# Ras association domain-containing protein 6 (RASSF6), Homo sapiens

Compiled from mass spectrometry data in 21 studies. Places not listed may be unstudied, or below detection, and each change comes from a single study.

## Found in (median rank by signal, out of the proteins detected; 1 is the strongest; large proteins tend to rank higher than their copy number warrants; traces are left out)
* urothelial cells  rank 2900 of 7500 (1 study)
* urothelial cells (Homo sapiens with BK polyomavirus)  rank 3100 of 7500 (1 study)
* SW620 cells  rank 3400 of 6800 (3 studies, 3000 to 3900)
* Ramos cells  rank 3500 of 6600 (1 study)
* renal proximal tubular epithelial cells  rank 3800 of 7500 (1 study)
* renal proximal tubular epithelial cells (Homo sapiens with BK polyomavirus)  rank 3900 of 7500 (1 study)
* Calu-3 cells (Homo sapiens with Severe acute respiratory syndrome coronavirus 2)  rank 4200 of 7400 (1 study)
* JeKo-1 cells  rank 3700 of 5500 (1 study)
* SW480 cells  rank 5000 of 7900 (1 study)
* LP-1 cells  rank 5500 of 8100 (1 study)
* COR-L24 cells  rank 5900 of 8500 (1 study)

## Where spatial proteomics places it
* cytosol  NCI-H727 cells

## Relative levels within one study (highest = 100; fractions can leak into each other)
* TANOUE cells 100, MN-60 cells 60, COG-LL-356h cells 29, CCRF-SB cells 26, down to MHH-CALL-2 cells 6

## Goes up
* primary B cells isolated from human peripheral blood and cultured; EBV infection (14 days) vs uninfected: 2.2× (n=3)
* primary B cells isolated from human peripheral blood and cultured; EBV infection (28 days) vs uninfected: 5.1× (n=3)
* human HCC827 lung adenocarcinoma cells; gefitinib-resistant HCC827/GR vs parental HCC827: quantified only in GR resistant (n=3)
* early-stage non-small cell lung cancer tumours; large cell neuroendocrine carcinoma vs adenocarcinoma: 1.4× (n=10)
* human MM.1S multiple myeloma cells; YKL-06-102 (24 h) vs DMSO: 1.6× (n=2)
* human OCI-Ly7 diffuse large B cell lymphoma cells; EZH2 inhibitor vs DMSO: 2.3× (n=4)
* human SW620 colorectal adenocarcinoma cells vs human SW480 colorectal adenocarcinoma cells; SW620 vs SW480 cells: 2.3× (n=3)

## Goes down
* primary normal human bronchial epithelial cells (NHBE) grown in culture; DZNep vs vehicle, mock-infected: 1.6× (n=6)
* human JeKo-1 mantle cell lymphoma cells with CRISPR activation; CTL019 CAR-T cells (3 days) vs no CAR-T cells, non-targeting control: 2.6× (n=3)
* primary human kidney proximal tubular epithelial cells (hTECs) expanded in culture; TGF-β for 48 h (samples labelled tgfb_2ug) vs untreated: 1.3× (n=3)

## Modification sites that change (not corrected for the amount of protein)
* S157 phosphorylation (Q6ZTQ3): human ML-1 cells; 10% serum (10 min) vs untreated: 3.2× higher (n=4)
* S179 phosphorylation (Q6ZTQ3): human ACHN kidney cancer cells with RICTOR shRNA vs human ACHN kidney cancer cells with scrambled shRNA; RICTOR shRNA vs scrambled shRNA, both after ionizing irradiation: 15× higher (n=4)
* S187 phosphorylation (Q6ZTQ3): human BL-2 Burkitt lymphoma cells; 30 min anti-IgM stimulation vs unstimulated, both with DMSO solvent: 1.5× lower (n=2)
* S187 phosphorylation (Q6ZTQ3): human HaCaT cells; 10% serum (10 min) vs untreated: 2.6× higher (n=4)
* S59 phosphorylation (Q6ZTQ3): human BL-2 Burkitt lymphoma cells; 30 min anti-IgM stimulation vs unstimulated, both with DMSO solvent: 1.8× higher (n=2)